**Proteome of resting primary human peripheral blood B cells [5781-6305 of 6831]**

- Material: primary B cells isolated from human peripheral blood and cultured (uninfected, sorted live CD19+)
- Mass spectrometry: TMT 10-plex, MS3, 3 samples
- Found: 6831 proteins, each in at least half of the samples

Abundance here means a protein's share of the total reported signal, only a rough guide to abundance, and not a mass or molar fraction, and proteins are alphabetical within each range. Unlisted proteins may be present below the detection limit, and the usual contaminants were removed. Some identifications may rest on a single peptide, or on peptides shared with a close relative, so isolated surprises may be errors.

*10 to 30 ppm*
symbol	accession
AAR2	Q9Y312
ABHD11	Q8NFV4
ABHD12	Q8N2K0
ACAD11	Q709F0
ACBD5	Q5T8D3
ACP5	P13686
ACSS2	Q9NR19
ADAM19	Q9H013
ADCY7	P51828
AEBP2	Q6ZN18
AGPAT1	Q99943
ALKBH3	Q96Q83
ALKBH4	Q9NXW9
AMOT	Q4VCS5
ANGEL1	Q9UNK9
ANKRD16	Q6P6B7
ANKRD52	Q8NB46
ANKRD54	Q6NXT1
APEX2	Q9UBZ4
APOC4-APOC2	K7ER74
APOE	P02649
ARFRP1	Q13795
ARL6IP1	Q15041
ARL6IP6	Q8N6S5
ARMCX5	Q6P1M9
ARSB	P15848
ASPHD2	Q6ICH7
ATAD1	Q8NBU5
ATN1	P54259
ATP5MJ	P56378
ATP6AP1	Q15904
ATRAID	Q6UW56
ATXN7L3B	Q96GX2
AVEN	Q9NQS1
AZI2	Q9H6S1
BAD	Q92934
BAG3	O95817
BAZ2B	Q9UIF8
BCLAF3	A2AJT9
BDH1	Q02338
BID	P55957
BLTP3A	Q6BDS2
BMF	Q96LC9
BRCA2	P51587
BRPF3	Q9ULD4
BSCL2	Q96G97
C1GALT1C1	Q96EU7
C1orf50	Q9BV19
C6orf47	O95873
C9orf85	Q96MD7
CACUL1	Q86Y37
CANT1	Q8WVQ1
CARNMT1	Q8N4J0
CASK	O14936
CBFA2T3	O75081
CCDC102A	Q96A19
CCDC134	Q9H6E4
CCDC18	Q5T9S5
CCDC28A	Q8IWP9
CCDC51	Q96ER9
CCNDBP1	O95273
CCNT2	O60583
CCT6B	Q92526
CD27	P26842
CD59	P13987
CD63	P08962
CDC123	O75794
CDK10	Q15131
CDK4	P11802
CDKN2AIPNL	Q96HQ2
CDKN2C	P42773
CEBPB	P17676
CENPE	Q02224
CENPT	Q96BT3
CGRRF1	Q99675
CHTF18	Q8WVB6
CIAO3	Q9H6Q4
CIB1	Q99828
CLK2	P49760
CLNS1A	P54105
COA6	Q5JTJ3
COL6A1	P12109
COMMD9	Q9P000
COP1	Q8NHY2
COPZ1	P61923
COX11	Q9Y6N1
COX15	Q7KZN9
COX20	Q5RI15
CPAP	Q9HC77
CPTP	Q5TA50
CTIF	O43310
CTSC	P53634
CYB5B	O43169
CYTH3	O43739
DAG1	Q14118
DAPK3	O43293
DCAF16	Q9NXF7
DCAKD	Q8WVC6
DDX11	Q96FC9
DENND5A	Q6IQ26
DGKE	P52429
DHRS7B	Q6IAN0
DHX58	Q96C10
DIP2A	Q14689
DIPK2A	Q8NDZ4
DMAC2	Q9NW81
DMWD	Q09019
DNAAF2	Q9NVR5
DNAH5	Q8TE73
DNAJB4	Q9UDY4
DNAJC15	Q9Y5T4
DNAJC25	Q9H1X3
DNAL1	Q4LDG9
DNLZ	Q5SXM8
DPH1	Q9BZG8
DPH6	Q7L8W6
DSE	Q9UL01
E2F5	Q15329
EAF1	Q96JC9
ECHDC3	Q96DC8
ECSIT	Q9BQ95
EDEM3	Q9BZQ6
EIF1AD	Q8N9N8
ELOVL1	Q9BW60
EMC10	Q5UCC4
ENTPD4	Q9Y227
ENTR1	Q96C92
EOGT	Q5NDL2
ERGIC2	Q96RQ1
ETAA1	Q9NY74
ETNK1	Q9HBU6
EURL	Q9NYK6
EVI5L	Q96CN4
FAM117A	Q9C073
FAM117B	Q6P1L5
FAM118A	Q9NWS6
FAM168A	Q92567
FAM193B	Q96PV7
FAM78A	Q5JUQ0
FBLN1	P23142
FBXL6	Q8N531
FBXO11	Q86XK2
FCHO2	Q0JRZ9
FHIP2B	Q86V87
FHL3	Q13643
FOXN3	O00409
FUCA2	Q9BTY2
FZR1	Q9UM11
GALNS	P34059
GALNT6	Q8NCL4
GBA2	Q9HCG7
GBP5	Q96PP8
GDPD1	Q8N9F7
GID4	Q8IVV7
GINM1	Q9NU53
GLB1	P16278
GLT8D1	Q68CQ7
GNPNAT1	Q96EK6
GNPTAB	Q3T906
GNS	P15586
GOLPH3L	Q9H4A5
GPANK1	O95872
GPR108	Q9NPR9
GPR89B	P0CG08
GTF2H5	Q6ZYL4
GZF1	Q9H116
HAAO	P46952
HAX1	O00165
HDAC3	O15379
HDAC4	P56524
HELB	Q8NG08
HEMK2	Q9Y5N5
HERC6	Q8IVU3
HIBADH	P31937
HIKESHI	Q53FT3
HNRNPLL	Q8WVV9
HSPBAP1	Q96EW2
HUS1	O60921
IL21R	Q9HBE5
IMPA2	O14732
IMPACT	Q9P2X3
INO80D	Q53TQ3
JPT1	Q9UK76
KAT5	Q92993
KBTBD7	Q8WVZ9
KDM5D	Q9BY66
KIAA0319L	Q8IZA0
KIAA0753	Q2KHM9
KLHL7	Q8IXQ5
KMT5B	Q4FZB7
LCMT2	O60294
LIN37	Q96GY3
LMBRD1	Q9NUN5
LNPK	Q9C0E8
LONP2	Q86WA8
LPCAT4	Q643R3
LRRC45	Q96CN5
LRRC8C	Q8TDW0
LRRCC1	Q9C099
LYRM7	Q5U5X0
MAK16	Q9BXY0
MALSU1	Q96EH3
MAML2	Q8IZL2
MAPK8IP3	Q9UPT6
MARCHF5	Q9NX47
MATK	P42679
MBLAC2	Q68D91
MBTPS1	Q14703
MED19	A0JLT2
MED7	O43513
MFF	Q9GZY8
MGAT2	Q10469
MLLT3	P42568
MLST8	Q9BVC4
MMGT1	Q8N4V1
MPLKIP	Q8TAP9
MPZL1	O95297
MRM2	Q9UI43
MRPL12	P52815
MRPL13	Q9BYD1
MRPL18	Q9H0U6
MRPL23	Q16540
MRPL42	Q9Y6G3
MRPL46	Q9H2W6
MRS2	Q9HD23
MSRB2	Q9Y3D2
MTA3	Q9BTC8
N4BP2L1	Q5TBK1
NAA80	Q93015
NADK	O95544
NCAPH2	Q6IBW4
NCOA4	Q13772
NCSTN	Q92542
NDEL1	Q9GZM8
NDUFAF4	Q9P032
NDUFAF6	Q330K2
NDUFAF8	A1L188
NDUFB2	O95178
NGRN	Q9NPE2
NIP7	Q9Y221
NLRC3	Q7RTR2
NME7	Q9Y5B8
NSUN6	Q8TEA1
NUDT12	Q9BQG2
NUDT14	O95848
NUDT18	Q6ZVK8
NUDT2	P50583
ORC1	Q13415
OTUD6B	Q8N6M0
PABIR1	Q96E09
PALS1	Q8N3R9
PANK1	Q8TE04
PANK3	Q9H999
PARP8	Q8N3A8
PARVB	Q9HBI1
PATZ1	Q9HBE1
PC	P11498
PET100	P0DJ07
PEX16	Q9Y5Y5
PGGHG	Q32M88
PGS1	Q32NB8
PHAF1	Q9BSU1
PHKG2	P15735
PI4K2B	Q8TCG2
PIP4P2	Q8N4L2
PISD	Q9UG56
PJA2	O43164
PLEKHA3	Q9HB20
PLEKHM3	Q6ZWE6
POLM	Q9NP87
POMGNT1	Q8WZA1
PPP1R13B	Q96KQ4
PPP1R3D	O95685
PPP2CB	P62714
PPP2R5B	Q15173
PPP2R5E	Q16537
PRELID1	Q9Y255
PRKAG2	Q9UGJ0
PRKCI	P41743
PRMT3	O60678
PROSER1	Q86XN7
PSMG2	Q969U7
PTP4A2	Q12974
PTPN18	Q99952
PTTG1IP	P53801
R3HCC1	Q9Y3T6
R3HDM2	Q9Y2K5
R3HDM4	Q96D70
RAB20	Q9NX57
RAB34	Q9BZG1
RAB5A	P20339
RANBP9	Q96S59
RAP1GAP2	Q684P5
RASSF4	Q9H2L5
RBFA	Q8N0V3
RBSN	Q9H1K0
REEP4	Q9H6H4
RETREG2	Q8NC44
RIOX1	Q9H6W3
RNF10	Q8N5U6
ROMO1	P60602
RPAP1	Q9BWH6
RPUSD3	Q6P087
RRAGA	Q7L523
RSAD1	Q9HA92
RTN3	O95197
SAMD4B	Q5PRF9
SC5D	O75845
SDF4	Q9BRK5
SDHAF3	Q9NRP4
SEC11C	Q9BY50
SENP5	Q96HI0
SETD7	Q8WTS6
SGSM3	Q96HU1
SIL1	Q9H173
SIRT7	Q9NRC8
SLC12A4	Q9UP95
SLC12A7	Q9Y666
SLC12A9	Q9BXP2
SLC20A2	Q08357
SLC25A15	Q9Y619
SLC25A16	P16260
SLC25A25	Q6KCM7
SLC25A30	Q5SVS4
SLC25A32	Q9H2D1
SLC25A44	Q96H78
SLC2A3	P11169
SLC30A1	Q9Y6M5
SLC39A11	Q8N1S5
SLC7A5	Q01650
SLC9A6	Q92581
SLF2	Q8IX21
SMPD1	P17405
SPCS1	Q9Y6A9
SPINT1	O43278
SPPL2A	Q8TCT8
SPRY1	O43609
SRR	Q9GZT4
SSH1	Q8WYL5
SSR2	P43308
STAMBPL1	Q96FJ0
STIMATE	Q86TL2
STK11	Q15831
STX12	Q86Y82
STX16	O14662
STX6	O43752
STYX	Q8WUJ0
SUV39H1	O43463
SVBP	Q8N300
SYNJ1	O43426
SYNJ2	O15056
TAB3	Q8N5C8
TAF10	Q12962
TAF12	Q16514
TCEA2	Q15560
TCEANC2	Q96MN5
TCP11L1	Q9NUJ3
TDP2	O95551
TFB1M	Q8WVM0
TFCP2	Q12800
TIMM23	O14925
TIMM8B	Q9Y5J9
TLR1	Q15399
TLR10	Q9BXR5
TMBIM1	Q969X1
TMCC1	O94876
TMCO3	Q6UWJ1
TMEM126B	Q8IUX1
TMEM131	Q92545
TMEM87A	Q8NBN3
TMUB1	Q9BVT8
TNRC18	O15417
TOMM22	Q9NS69
TOMM7	Q9P0U1
TONSL	Q96HA7
TOPORS	Q9NS56
TRABD	Q9H4I3
TRAF4	Q9BUZ4
TRDMT1	O14717
TRIM14	Q14142
TRIM41	Q8WV44
TRPT1	Q86TN4
TSPAN3	O60637
TSPAN33	Q86UF1
TSR2	Q969E8
TST	Q16762
TTC12	Q9H892
TTC19	Q6DKK2
TUBE1	Q9UJT0
UBALD2	Q8IYN6
UBN2	Q6ZU65
UNKL	Q9H9P5
UPRT	Q96BW1
USP20	Q9Y2K6
VAMP5	O95183
VHL	P40337
WASF1	Q92558
WDCP	Q9H6R7
WDR20	Q8TBZ3
WDR35	Q9P2L0
WDR73	Q6P4I2
WHR1	P49842
YAF2	Q8IY57
YES1	P07947
YY1AP1	Q9H869
ZBTB7A	O95365
ZCCHC4	Q9H5U6
ZFAND3	Q9H8U3
ZHX3	Q9H4I2
ZMIZ1	Q9ULJ6
ZMYM5	Q9UJ78
ZMYND11	Q15326
ZNF277	Q9NRM2
ZNF3	P17036
ZNF43	P17038
ZNF445	P59923
ZNF526	Q8TF50
ZNF532	Q9HCE3
ZNF561	Q8N587
ZNF608	Q9ULD9
ZNF627	Q7L945
ZNF629	Q9UEG4
ZNF639	Q9UID6
ZNF667	Q5HYK9
ZNF737	O75373
ZNF761	Q86XN6
ZNF808	Q8N4W9
ZNRD2	O60232
ZNRF2	Q8NHG8

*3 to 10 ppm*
gene	accession
ABCD1	P33897
ABCD4	O14678
AKAP7	Q9P0M2
ALAS1	P13196
AP2S1	P53680
APOBEC3F	Q8IUX4
ATP11A	P98196
BAG2	O95816
BCL9	O00512
BNIP1	Q12981
BRAT1	Q6PJG6
C2orf76	Q3KRA6
CHSY1	Q86X52
CROT	Q9UKG9
CTU1	Q7Z7A3
DMXL2	Q8TDJ6
DNAJC24	Q6P3W2
DUSP12	Q9UNI6
EAF2	Q96CJ1
ESAM	Q96AP7
FAIM	Q9NVQ4
FAM120C	Q9NX05
FAM193A	P78312
FBXL12	Q9NXK8
FBXO45	P0C2W1
FHIT	P49789
HASPIN	Q8TF76
HPSE	Q9Y251
IRS1	P35568
ITGA3	P26006
ITGAV	P06756
ITPA	Q9BY32
ITPK1	Q13572
KLHL20	Q9Y2M5
LIX1L	Q8IVB5
LLGL2	Q6P1M3
LRRC42	Q9Y546
MACC1	Q6ZN28
MAPKBP1	O60336
MAST4	O15021
MCM10	Q7L590
MCTP2	Q6DN12
MED13	Q9UHV7
MIS18A	Q9NYP9
MKLN1	Q9UL63
MTF1	Q14872
MTMR4	Q9NYA4
NDUFA3	O95167
P2RX7	Q99572
PAK4	O96013
PANX1	Q96RD7
PIK3R5	Q8WYR1
PLD4	Q96BZ4
POLR3K	Q9Y2Y1
PPP3R1	P63098
PPRC1	Q5VV67
PTCD2	Q8WV60
RAB3IP	Q96QF0
RBL1	P28749
RFWD3	Q6PCD5
RFX3	P48380
RMI2	Q96E14
RNF149	Q8NC42
RNF5	Q99942
RPUSD1	Q9UJJ7
SDHAF2	Q9NX18
SIRPA	P78324
SIT1	Q9Y3P8
SLC35A1	P78382
SLCO4A1	Q96BD0
SNX20	Q7Z614
SNX22	Q96L94
SPATA13	Q96N96
SPOP	O43791
SPRYD3	Q8NCJ5
TAF4B	Q92750
TGFB1	P01137
TMEM135	Q86UB9
TMEM38A	Q9H6F2
TRAPPC2	P0DI81
TTC13	Q8NBP0
TTC39B	Q5VTQ0
TYW3	Q6IPR3
UBAC1	Q9BSL1
UBE3B	Q7Z3V4
VMA12	Q8N511
WDR25	Q64LD2
XPNPEP3	Q9NQH7
ZFY	P08048
ZNF107	Q9UII5
ZNF324	O75467
ZNF331	Q9NQX6
ZNF501	Q96CX3
ZNF746	Q6NUN9
ZNF93	P35789
ZUP1	Q96AP4